CHL1, Uncharacterized protein in Bos taurus

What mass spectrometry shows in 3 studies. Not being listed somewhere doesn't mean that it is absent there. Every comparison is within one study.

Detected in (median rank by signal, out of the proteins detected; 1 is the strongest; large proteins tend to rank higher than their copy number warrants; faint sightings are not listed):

  vitreous humor: no. 110 of 1200 (1 study)
  arcuate nucleus: no. 850 of 4300 (1 study)

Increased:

  anterior pituitary gland of 21-week-old Angus heifer calves; high plane of nutrition vs moderate plane of nutrition: 1.7× (n=12)